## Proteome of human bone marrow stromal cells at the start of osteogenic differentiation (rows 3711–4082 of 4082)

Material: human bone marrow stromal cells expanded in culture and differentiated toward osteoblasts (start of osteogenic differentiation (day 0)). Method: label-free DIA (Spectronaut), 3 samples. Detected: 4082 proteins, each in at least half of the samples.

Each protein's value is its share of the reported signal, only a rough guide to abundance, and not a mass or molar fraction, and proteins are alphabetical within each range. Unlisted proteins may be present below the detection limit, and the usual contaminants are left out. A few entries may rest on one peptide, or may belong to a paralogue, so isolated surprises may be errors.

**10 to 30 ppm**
AKAP11
ARHGEF5
ASXL2
BAD
BCKDHB
CDC27
CNOT10
COPS7B
CRLF1
DNAJC9
DPH1
DVL2/DVL3
EPHA3
FGD4
ICAM1
INA
INTS5
IRAK4
ITGA10
LEPR
LTBP1
MIB1
MYO9A
NCBP3
NOSIP
PHKA1
POLR1A
PPP1R8
RAB31
RCN2
RMDN2
RTF2
RXRA/RXRB/RXRG
SAMTOR
SBF1
STARD13
TBRG4
TCEAL5/TCEAL6/TCEAL3
TFPI2
TJAP1
TRAPPC8
TRIM2
TTYH3
UBQLN4
VN1R5
VPS41
ZNFX1

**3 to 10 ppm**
AAMDC
ABCC3
ABHD4
ABLIM3
ACAD8
AFM
AGPAT3
ALG1
ALG9
ALPL
AMACR
ANGPTL4
ANTXR2
AP4E1
ARHGAP12
ARHGAP21
ARHGEF10L
ARVCF
AS3MT
ASB3
ATG12
ATP10A
ATP5MK
ATRX
AZGP1
AZI2
B2M
BCKDHA
BCKDK
BOLA2
BORCS6
BRAT1
C6orf89
CALCOCO1
CAMSAP2
CARD6
CASP4/CASP12
CCDC88A
CCM2
CCND1
CD14
CD99L2
CDK9
CDKN2A
CDS2
CEBPD
CEP170B
CFH
CHMP7
CHTOP
CLEC11A
CLIC3
COBLL1
COMMD5
COX5B
CPN1
CRYBG3
CSF1
CSNK1E
DAGLB
DAPK1
DBT
DCP1A
DCTN6
DEPTOR
DGKQ
DHRS1
DHRSX
DHTKD1
DICER1
DMAC2L
DNAJB6
DNAJC2
DNAJC21
DNMBP
DPYS
DUSP12
DUSP23
DYNLT3
EFEMP2
ELP6
EPB41L4B/EPB41L5
ERGIC2
EVI5L
FAM210B
FARP2
FAT1
FBLN2
FBXW5
FER
FIG4
FKBP5
FMR1
FNBP1L
FNBP4
FRY
FYN
GDPGP1
GET4
GFPT2
GLA
GLE1
GOLGA1
GOSR1
GPD1
GRN
GUK1
HACD2
HACE1
HDHD3
HEATR5B
HECW2
HERC2
HERPUD1
HFE
HINT2
HINT3
HIP1R
HPS5
HSPB7
HTRA2
IFIT1
IFIT5
IKBKG
INPP4B
INTS14
IRF2BP1
ITGB3
JMY
KCNAB2
KIAA1191
KIAA1671
KIF13B
KRAS
LAMA3
LGMN
LRRC41
LYZ
MACROD1
MAPDA
MDFIC
MED12
MED15
MED24
MEGF6
MFAP1
MMAA
MOCS2
MPC2
MPDZ
MRPL43
MRPS7
MT-ND4
MTARC2
MTMR12
MYCBP2
NAA30
NAA40
NAGPA
NAPRT
NAT1
NDEL1/NDE1
NDUFA11
NDUFA12
NDUFAF7
NDUFB9
NISCH
NKIRAS1
NLGN4X/NLGN4Y/NLGN2
NPHP3
NUDT18
NUDT19
OCIAD2
OGN
PAK1
PALM
PBLD
PDCD5
PDP1
PDPK1/PDPK2P
PDSS2
PIK3CB
PIK3R1
PLEKHA1
PLEKHA6
PLEKHM2
PLIN1
PLIN2
PLIN4
PLSCR4
PLXNB1
PNKP
PNPLA8
PPL
PPOX
PPP2R5C
PRKAB2
PRKCD
PROS1
PSMB10
PTGS2
PTMS
PXDC1
QSOX1
RAB11FIP2
RAB43
RALGAPA2
RALGAPB
RARS2
RBM34
REPS1
RFC1
RFC3
RFLNA
RHBDF1
RLIG1
RNF123
RNF170
ROR2
RPAP1
RPP30
RPS26P11
RWDD1
S100A9
SAMD9
SASH1
SCD
SCRN3
SDC2
SH2B1
SLC12A6
SLC2A5
SLC36A4
SLC38A10
SLC39A10
SLC41A3
SLIT3
SMARCAD1
SMOC2
SNF8
SNX25
SPP2
SRCAP
SRPK1
STAU2
STK17B
STX18
SULT1A1
SUSD5
SYDE1
TAB2
TAOK2
TASOR
TGFB2
TMEM231
TMEM41B
TMF1
TMLHE
TNRC6B
TRIM33
TRIM38
TRIR
TSC2
TTC7A
UBE2H
UBE2Z
UPP1
URB2
URGCP
VIRMA
WDR37
WDR75
WNT5B
XPC
XXYLT1
ZER1
ZFYVE16
ZNF598
ZRANB2
ZSWIM8

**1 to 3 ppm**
ABAT
ACACB
ACTB
ADAMTSL4
BCR
BOK
CCDC127
CPM
CTSC
DDX19B
EPHB2
F13A1
FNDC1
GGT5
IGFBP2
LAMA2
LIN54
LRRC1
MAOB
MED14
MPP2
NAV3
NDUFAF4
OR5AC2
PAK4
PLEKHG5
PSTPIP2
PTGR2
RIT1
SGF29
SNX24
SRSF4
TAF6
TMEM258
TNIP1
TRAFD1
TSPYL5
ZNF787
ZYG11B

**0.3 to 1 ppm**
ADAM12
AMY2A/AMY2B
CLEC3B
CMTR2
EFHD1
PRKAG2